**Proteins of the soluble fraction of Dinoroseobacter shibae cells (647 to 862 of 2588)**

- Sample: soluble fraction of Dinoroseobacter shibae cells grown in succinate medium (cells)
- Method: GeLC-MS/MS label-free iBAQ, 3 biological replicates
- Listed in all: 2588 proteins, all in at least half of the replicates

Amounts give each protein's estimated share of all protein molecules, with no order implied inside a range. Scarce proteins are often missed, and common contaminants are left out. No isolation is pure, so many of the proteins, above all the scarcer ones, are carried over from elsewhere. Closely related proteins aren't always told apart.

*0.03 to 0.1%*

| id | description |
| --- | --- |
| bchB | Light-independent protochlorophyllide reductase subunit B |
| dnaJ | Chaperone protein DnaJ |
| Dshi_0002 | glutamate synthase[Dinoroseobacter shibae DFL-12 DSM 16493] |
| Dshi_0521 | methylthioribose-1-phosphate isomerase[Dinoroseobacter shibae DFL-12 DSM 16493] |
| Dshi_1024 | histone family protein nucleoid-structuring[Dinoroseobacter shibae DFL-12 DSM 16493] |
| Dshi_1147 | processing peptidase[Dinoroseobacter shibae DFL-12 DSM 16493] |
| Dshi_1234 | NAD(P)(+) transhydrogenase[Dinoroseobacter shibae DFL-12 DSM 16493] |
| Dshi_1631 | sufB[Dinoroseobacter shibae DFL-12 DSM 16493] |
| Dshi_1677 | putative dehypteroate synthase[Dinoroseobacter shibae DFL-12 DSM 16493] |
| Dshi_1795 | putative peptidyl-prolyl cis-trans isomerase[Dinoroseobacter shibae DFL-12 DSM 16493] |
| Dshi_1796 | anthranilate synthase component 1[Dinoroseobacter shibae DFL-12 DSM 16493] |
| Dshi_1840 | Serine aminopeptidase S33 domain-containing protein |
| Dshi_2026 | UPF0271 (lamB) family protein[Dinoroseobacter shibae DFL-12 DSM 16493] |
| Dshi_2651 | Purine nucleoside phosphorylase |
| Dshi_2683 | aldose 1-epimerase[Dinoroseobacter shibae DFL-12 DSM 16493] |
| Dshi_2760 | putative phosphoglycolate phosphatase[Dinoroseobacter shibae DFL-12 DSM 16493] |
| Dshi_2774 | putative inositol-1-monophosphatase[Dinoroseobacter shibae DFL-12 DSM 16493] |
| Dshi_2969 | Carboxymuconolactone decarboxylase-like domain-containing protein |
| Dshi_3049 | NAD-dependent epimerase/dehydratase[Dinoroseobacter shibae DFL-12 DSM 16493] |
| Dshi_3104 | molybdopterin-converting factor subunit 1[Dinoroseobacter shibae DFL-12 DSM 16493] |
| Dshi_3271 | Iron-sulfur cluster carrier protein |
| Dshi_3297 | histone deacetylase family protein[Dinoroseobacter shibae DFL-12 DSM 16493] |
| Dshi_3372 | rhodanese-related sulfurtransferase[Dinoroseobacter shibae DFL-12 DSM 16493] |
| Dshi_3457 | chromosome partitioning protein ParA[Dinoroseobacter shibae DFL-12 DSM 16493] |
| Dshi_3531 | transcriptional regulator PpsR[Dinoroseobacter shibae DFL-12 DSM 16493] |
| Dshi_3723 | enoyl-CoA hydratase/isomerase[Dinoroseobacter shibae DFL-12 DSM 16493] |
| nuoC | NADH-quinone oxidoreductase subunit C |
| rph | Ribonuclease PH |
| rplM | Large ribosomal subunit protein uL13 |
| ydiU | Protein nucleotidyltransferase YdiU |
| yidC | Membrane protein insertase YidC |

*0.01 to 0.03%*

| gene or accession | name |
| --- | --- |
| aroC | Chorismate synthase |
| aroE | Shikimate dehydrogenase (NADP(+)) |
| cmk | Cytidylate kinase |
| ddl | D-alanine--D-alanine ligase |
| deoD | Purine nucleoside phosphorylase DeoD-type |
| Dshi_0008 | Uncharacterized protein |
| Dshi_0045 | STAS/SEC14 domain-containing protein |
| Dshi_0062 | 2-octaprenyl-6-methoxyphenol hydroxylase[Dinoroseobacter shibae DFL-12 DSM 16493] |
| Dshi_0067 | enoyl-CoA hydratase/isomerase[Dinoroseobacter shibae DFL-12 DSM 16493] |
| Dshi_0123 | transcriptional regulator[Dinoroseobacter shibae DFL-12 DSM 16493] |
| Dshi_0150 | putative lytic transglycosylase catalytic[Dinoroseobacter shibae DFL-12 DSM 16493] |
| Dshi_0164 | lytic murein transglycosylase[Dinoroseobacter shibae DFL-12 DSM 16493] |
| Dshi_0173 | decarboxylating precorrin-6Y[Dinoroseobacter shibae DFL-12 DSM 16493] |
| Dshi_0176 | precorrin-4 C11-methyltransferase[Dinoroseobacter shibae DFL-12 DSM 16493] |
| Dshi_0248 | quinone oxidoreductase putative PIG3[Dinoroseobacter shibae DFL-12 DSM 16493] |
| Dshi_0279 | Lipoprotein |
| Dshi_0292 | Fe2OG dioxygenase domain-containing protein |
| Dshi_0311 | transcriptional regulator[Dinoroseobacter shibae DFL-12 DSM 16493] |
| Dshi_0347 | cob(II)yrinic acid a,c-diamide reductase[Dinoroseobacter shibae DFL-12 DSM 16493] |
| Dshi_0353 | signal recognition particle protein[Dinoroseobacter shibae DFL-12 DSM 16493] |
| Dshi_0362 | peptidase M16 protein[Dinoroseobacter shibae DFL-12 DSM 16493] |
| Dshi_0390 | D-ribose-binding periplasmic protein precursor[Dinoroseobacter shibae DFL-12 DSM 16493] |
| Dshi_0496 | 4Fe-4S ferredoxin iron-sulfur binding domain[Dinoroseobacter shibae DFL-12 DSM 16493] |
| Dshi_0504 | formate dehydrogenase alpha chain[Dinoroseobacter shibae DFL-12 DSM 16493] |
| Dshi_0527 | PTS-dependent dihydroxyacetone kinase[Dinoroseobacter shibae DFL-12 DSM 16493] |
| Dshi_0551 | D-xylulose reductase[Dinoroseobacter shibae DFL-12 DSM 16493] |
| Dshi_0554 | ribitol 2-dehydrogenase[Dinoroseobacter shibae DFL-12 DSM 16493] |
| Dshi_0564 | protein of unknown function DUF1111[Dinoroseobacter shibae DFL-12 DSM 16493] |
| Dshi_0573 | hemin-binding periplasmic protein hmuT[Dinoroseobacter shibae DFL-12 DSM 16493] |
| Dshi_0595 | rod shape-determining protein mreB[Dinoroseobacter shibae DFL-12 DSM 16493] |
| Dshi_0618 | Uncharacterized protein |
| Dshi_0653 | bifunctional chorismate mutase/prephenate[Dinoroseobacter shibae DFL-12 DSM 16493] |
| Dshi_0664 | cytochrome c oxidase[Dinoroseobacter shibae DFL-12 DSM 16493] |
| Dshi_0672 | short-chain dehydrogenase/reductase SDR[Dinoroseobacter shibae DFL-12 DSM 16493] |
| Dshi_0827 | cytidine deaminase[Dinoroseobacter shibae DFL-12 DSM 16493] |
| Dshi_0828 | pyrimidine-nucleoside phosphorylase[Dinoroseobacter shibae DFL-12 DSM 16493] |
| Dshi_0829 | phosphopentomutase[Dinoroseobacter shibae DFL-12 DSM 16493] |
| Dshi_0878 | Uncharacterized protein |
| Dshi_0890 | ornithine cyclodeaminase[Dinoroseobacter shibae DFL-12 DSM 16493] |
| Dshi_0898 | Virulence factor |
| Dshi_0919 | beta-lactamase domain protein[Dinoroseobacter shibae DFL-12 DSM 16493] |
| Dshi_1075 | protein of unknown function DUF1476[Dinoroseobacter shibae DFL-12 DSM 16493] |
| Dshi_1089 | TRAP dicarboxylate transporter- DctP subunit[Dinoroseobacter shibae DFL-12 DSM 16493] |
| Dshi_1115 | ATP-dependent metalloprotease FtsH[Dinoroseobacter shibae DFL-12 DSM 16493] |
| Dshi_1122 | tetratricopeptide region[Dinoroseobacter shibae DFL-12 DSM 16493] |
| Dshi_1127 | response regulator receiver protein[Dinoroseobacter shibae DFL-12 DSM 16493] |
| Dshi_1137 | DNA topoisomerase I[Dinoroseobacter shibae DFL-12 DSM 16493] |
| Dshi_1156 | transcriptional regulator[Dinoroseobacter shibae DFL-12 DSM 16493] |
| Dshi_1158 | inosine/uridine-preferring nucleoside hydrolase[Dinoroseobacter shibae DFL-12 DSM 16493] |
| Dshi_1227 | malate synthase G[Dinoroseobacter shibae DFL-12 DSM 16493] |
| Dshi_1235 | xylulokinase[Dinoroseobacter shibae DFL-12 DSM 16493] |
| Dshi_1263 | efflux transporter[Dinoroseobacter shibae DFL-12 DSM 16493] |
| Dshi_1281 | respiratory-chain NADH dehydrogenase domain 51[Dinoroseobacter shibae DFL-12 DSM 16493] |
| Dshi_1296 | DegT/DnrJ/EryC1/StrS aminotransferase[Dinoroseobacter shibae DFL-12 DSM 16493] |
| Dshi_1299 | OmpW family protein[Dinoroseobacter shibae DFL-12 DSM 16493] |
| Dshi_1314 | Uncharacterized protein |
| Dshi_1333 | DEAD/DEAH box helicase domain protein[Dinoroseobacter shibae DFL-12 DSM 16493] |
| Dshi_1346 | protein of unknown function DUF815[Dinoroseobacter shibae DFL-12 DSM 16493] |
| Dshi_1381 | amidohydrolase 3[Dinoroseobacter shibae DFL-12 DSM 16493] |
| Dshi_1392 | DUF2155 domain-containing protein |
| Dshi_1410 | protein of unknown function DUF442[Dinoroseobacter shibae DFL-12 DSM 16493] |
| Dshi_1420 | Uncharacterized protein |
| Dshi_1425 | aldehyde dehydrogenase[Dinoroseobacter shibae DFL-12 DSM 16493] |
| Dshi_1537 | phosphate transport system protein[Dinoroseobacter shibae DFL-12 DSM 16493] |
| Dshi_1541 | putative amidohydrolase 3[Dinoroseobacter shibae DFL-12 DSM 16493] |
| Dshi_1545 | putative extracellular solute-binding protein[Dinoroseobacter shibae DFL-12 DSM 16493] |
| Dshi_1553 | AraD-like aldolase/epimerase[Dinoroseobacter shibae DFL-12 DSM 16493] |
| Dshi_1555 | putative transcriptional regulator[Dinoroseobacter shibae DFL-12 DSM 16493] |
| Dshi_1575 | nitrogen regulation protein[Dinoroseobacter shibae DFL-12 DSM 16493] |
| Dshi_1592 | ATPase |
| Dshi_1610 | Antifreeze glycopeptide polyprotein |
| Dshi_1639 | Uncharacterized protein |
| Dshi_1676 | HAD-like hydrolase[Dinoroseobacter shibae DFL-12 DSM 16493] |
| Dshi_1682 | glucose-6-phosphate isomerase[Dinoroseobacter shibae DFL-12 DSM 16493] |
| Dshi_1696 | alpha-IPM synthetase/homocitrate synthase family[Dinoroseobacter shibae DFL-12 DSM 16493] |
| Dshi_1704 | putative high-affinity zinc uptake system[Dinoroseobacter shibae DFL-12 DSM 16493] |
| Dshi_1726 | beta-hexosamidase[Dinoroseobacter shibae DFL-12 DSM 16493] |
| Dshi_1729 | putative deoxyguanosinetriphosphate[Dinoroseobacter shibae DFL-12 DSM 16493] |
| Dshi_1749 | Putative glutamate--cysteine ligase 2 |
| Dshi_1759 | N-acetyl-gamma-glutamyl-phosphate reductase[Dinoroseobacter shibae DFL-12 DSM 16493] |
| Dshi_1763 | HTH-type transcriptional regulator[Dinoroseobacter shibae DFL-12 DSM 16493] |
| Dshi_1769 | phosphogluconate dehydratase[Dinoroseobacter shibae DFL-12 DSM 16493] |
| Dshi_1771 | SAM-dependent methyltransferase |
| Dshi_1785 | vitamin B12-dependent ribonucleotide reductase[Dinoroseobacter shibae DFL-12 DSM 16493] |
| Dshi_1789 | pyridoxamine 5-phosphate oxidase[Dinoroseobacter shibae DFL-12 DSM 16493] |
| Dshi_1807 | putative universal stress protein[Dinoroseobacter shibae DFL-12 DSM 16493] |
| Dshi_1824 | putative sucrose phosphorylase[Dinoroseobacter shibae DFL-12 DSM 16493] |
| Dshi_1872 | putative soluble aldose sugar dehydrogenase[Dinoroseobacter shibae DFL-12 DSM 16493] |
| Dshi_1884 | putative DnaK suppressor protein[Dinoroseobacter shibae DFL-12 DSM 16493] |
| Dshi_1887 | putative ribonuclease D[Dinoroseobacter shibae DFL-12 DSM 16493] |
| Dshi_1888 | phosphoribosylglycinamide formyltransferase[Dinoroseobacter shibae DFL-12 DSM 16493] |
| Dshi_1919 | Protein NO VEIN C-terminal domain-containing protein |
| Dshi_1935 | putative thioredoxin reductase trxB with an[Dinoroseobacter shibae DFL-12 DSM 16493] |
| Dshi_1948 | putative basic membrane protein[Dinoroseobacter shibae DFL-12 DSM 16493] |
| Dshi_1964 | FkbH like protein |
| Dshi_1965 | Sulfotransferase |
| Dshi_1977 | periplasmic binding protein[Dinoroseobacter shibae DFL-12 DSM 16493] |
| Dshi_2065 | Conserved hypothetical FMN binding protein |
| Dshi_2090 | putative serine--glyoxylate aminotransferase[Dinoroseobacter shibae DFL-12 DSM 16493] |
| Dshi_2161 | serine O-acetyltransferase[Dinoroseobacter shibae DFL-12 DSM 16493] |
| Dshi_2222 | extracellular solute-binding protein[Dinoroseobacter shibae DFL-12 DSM 16493] |
| Dshi_2230 | putative polyhydroxyalkonate synthesis[Dinoroseobacter shibae DFL-12 DSM 16493] |
| Dshi_2232 | Uncharacterized protein |
| Dshi_2235 | putative methionine synthase vitamin-B12[Dinoroseobacter shibae DFL-12 DSM 16493] |
| Dshi_2242 | histidinol dehydrogenase[Dinoroseobacter shibae DFL-12 DSM 16493] |
| Dshi_2243 | Palmitoyl-protein thioesterase ABHD10, mitochondrial |
| Dshi_2249 | N utilization substance protein B-like protein[Dinoroseobacter shibae DFL-12 DSM 16493] |
| Dshi_2295 | putative amidohydrolase[Dinoroseobacter shibae DFL-12 DSM 16493] |
| Dshi_2313 | aminoacyl-tRNA synthetase[Dinoroseobacter shibae DFL-12 DSM 16493] |
| Dshi_2320 | aminomethyltransferase[Dinoroseobacter shibae DFL-12 DSM 16493] |
| Dshi_2340 | ribonuclease[Dinoroseobacter shibae DFL-12 DSM 16493] |
| Dshi_2345 | two component transcriptional regulator[Dinoroseobacter shibae DFL-12 DSM 16493] |
| Dshi_2357 | acyl-CoA dehydrogenase[Dinoroseobacter shibae DFL-12 DSM 16493] |
| Dshi_2398 | dihydropteroate synthase[Dinoroseobacter shibae DFL-12 DSM 16493] |
| Dshi_2399 | putative dihydroneopterin aldolase[Dinoroseobacter shibae DFL-12 DSM 16493] |
| Dshi_2404 | glycyl-tRNA synthetase alpha chain[Dinoroseobacter shibae DFL-12 DSM 16493] |
| Dshi_2483 | DNA helicase II[Dinoroseobacter shibae DFL-12 DSM 16493] |
| Dshi_2538 | Fumarylacetoacetase-like C-terminal domain-containing protein |
| Dshi_2568 | response regulator protein[Dinoroseobacter shibae DFL-12 DSM 16493] |
| Dshi_2586 | HpcH/HpaI aldolase[Dinoroseobacter shibae DFL-12 DSM 16493] |
| Dshi_2637 | putative anaerobic magnesium-protoporphyrin IX[Dinoroseobacter shibae DFL-12 DSM 16493] |
| Dshi_2653 | putative leucine-responsive regulatory protein[Dinoroseobacter shibae DFL-12 DSM 16493] |
| Dshi_2665 | YNCE-like beta-propeller domain-containing protein |
| Dshi_2685 | glyceraldehyde-3-phosphate dehydrogenase[Dinoroseobacter shibae DFL-12 DSM 16493] |
| Dshi_2701 | putative hydrolase / acyltransferase[Dinoroseobacter shibae DFL-12 DSM 16493] |
| Dshi_2719 | aerobic cobaltochelatase subunit cobT[Dinoroseobacter shibae DFL-12 DSM 16493] |
| Dshi_2725 | hypothetical protein[Dinoroseobacter shibae DFL-12 DSM 16493] |
| Dshi_2776 | putative alcohol dehydrogenase[Dinoroseobacter shibae DFL-12 DSM 16493] |
| Dshi_2797 | carbohydrate kinase[Dinoroseobacter shibae DFL-12 DSM 16493] |
| Dshi_2874 | putative citrate lyase subunit beta[Dinoroseobacter shibae DFL-12 DSM 16493] |
| Dshi_2909 | DNA polymerase I[Dinoroseobacter shibae DFL-12 DSM 16493] |
| Dshi_2949 | putative Vitamin B12-dependent ribonucleotide[Dinoroseobacter shibae DFL-12 DSM 16493] |
| Dshi_2970 | glyoxylate reductase[Dinoroseobacter shibae DFL-12 DSM 16493] |
| Dshi_2979 | putative bifunctional adenosylcobalamin[Dinoroseobacter shibae DFL-12 DSM 16493] |
| Dshi_3016 | deoxyribose-phosphate aldolase[Dinoroseobacter shibae DFL-12 DSM 16493] |
| Dshi_3021 | gamma-glutamyl-gamma-aminobutyraldehyde[Dinoroseobacter shibae DFL-12 DSM 16493] |
| Dshi_3076 | transcription elongation factor GreA[Dinoroseobacter shibae DFL-12 DSM 16493] |
| Dshi_3113 | putative MoxR-like ATPase[Dinoroseobacter shibae DFL-12 DSM 16493] |
| Dshi_3139 | cupin domain protein[Dinoroseobacter shibae DFL-12 DSM 16493] |
| Dshi_3146 | acetyl-coenzyme A carboxylase carboxyl[Dinoroseobacter shibae DFL-12 DSM 16493] |
| Dshi_3228 | diaminopimelate epimerase[Dinoroseobacter shibae DFL-12 DSM 16493] |
| Dshi_3236 | carbonate anhydratase[Dinoroseobacter shibae DFL-12 DSM 16493] |
| Dshi_3254 | flagellar basal body L-ring protein[Dinoroseobacter shibae DFL-12 DSM 16493] |
| Dshi_3289 | AMP nucleosidase[Dinoroseobacter shibae DFL-12 DSM 16493] |
| Dshi_3294 | 1-deoxy-D-xylulose-5-phosphate synthase[Dinoroseobacter shibae DFL-12 DSM 16493] |
| Dshi_3299 | DNA-binding response regulator PetR[Dinoroseobacter shibae DFL-12 DSM 16493] |
| Dshi_3326 | TRAP transporter - DctP subunit[Dinoroseobacter shibae DFL-12 DSM 16493] |
| Dshi_3389 | ATPase involved in chromosome partitioning[Dinoroseobacter shibae DFL-12 DSM 16493] |
| Dshi_3393 | 3-isopropylmalate dehydrogenase[Dinoroseobacter shibae DFL-12 DSM 16493] |
| Dshi_3418 | HemY N-terminal domain-containing protein |
| Dshi_3431 | regulatory protein SenC[Dinoroseobacter shibae DFL-12 DSM 16493] |
| Dshi_3451 | septum formation protein[Dinoroseobacter shibae DFL-12 DSM 16493] |
| Dshi_3458 | chromosome partitioning protein parB[Dinoroseobacter shibae DFL-12 DSM 16493] |
| Dshi_3462 | nucleoside-triphosphatase[Dinoroseobacter shibae DFL-12 DSM 16493] |
| Dshi_3467 | NADP-dependent malic enzyme[Dinoroseobacter shibae DFL-12 DSM 16493] |
| Dshi_3469 | putative branched-chain amino acid[Dinoroseobacter shibae DFL-12 DSM 16493] |
| Dshi_3487 | 33 kDa chaperonin[Dinoroseobacter shibae DFL-12 DSM 16493] |
| Dshi_3502 | magnesium-chelatase 38 kDa subunit[Dinoroseobacter shibae DFL-12 DSM 16493] |
| Dshi_3514 | geranylgeranyl pyrophosphate synthetase[Dinoroseobacter shibae DFL-12 DSM 16493] |
| Dshi_3519 | bacteriachlorophyllide reductase iron protein[Dinoroseobacter shibae DFL-12 DSM 16493] |
| Dshi_3532 | regulatory protein PpaA[Dinoroseobacter shibae DFL-12 DSM 16493] |
| Dshi_3551 | proline iminopeptidase[Dinoroseobacter shibae DFL-12 DSM 16493] |
| Dshi_3575 | 3-deoxy-D-manno-octulosonate[Dinoroseobacter shibae DFL-12 DSM 16493] |
| Dshi_3589 | 3-5 exonuclease[Dinoroseobacter shibae DFL-12 DSM 16493] |
| Dshi_3649 | DUF4177 domain-containing protein |
| Dshi_3755 | filamentation induced by cAMP protein Fic[Dinoroseobacter shibae DFL-12 DSM 16493] |
| Dshi_3831 | sucrose-6F-phosphate phosphohydrolase[Dinoroseobacter shibae DFL-12 DSM 16493] |
| Dshi_3832 | glucosylglycerol-phosphate synthase[Dinoroseobacter shibae DFL-12 DSM 16493] |
| Dshi_3861 | UDP-glucose 6-dehydrogenase[Dinoroseobacter shibae DFL-12 DSM 16493] |
| Dshi_4022 | replication protein B[Dinoroseobacter shibae DFL-12 DSM 16493] |
| Dshi_4103 | replication protein B[Dinoroseobacter shibae DFL-12 DSM 16493] |
| Dshi_4114 | dTDP-4-dehydrorhamnose 3,5-epimerase[Dinoroseobacter shibae DFL-12 DSM 16493] |
| Dshi_4115 | dTDP-glucose 4,6-dehydratase[Dinoroseobacter shibae DFL-12 DSM 16493] |
| Dshi_4149 | transferase hexapeptide repeat containing[Dinoroseobacter shibae DFL-12 DSM 16493] |
| gcvP | Glycine dehydrogenase (decarboxylating) |
| glmM | Phosphoglucosamine mutase |
| hslV | ATP-dependent protease subunit HslV |
| miaB | tRNA-2-methylthio-N(6)-dimethylallyladenosine synthase |
| mnmA | tRNA-specific 2-thiouridylase MnmA |
| mnmE | tRNA modification GTPase MnmE |
| murD | UDP-N-acetylmuramoylalanine--D-glutamate ligase |
| prfA | Peptide chain release factor 1 |
| proB | Glutamate 5-kinase |
| rimO | Ribosomal protein uS12 methylthiotransferase RimO |
| rimP | Ribosome maturation factor RimP |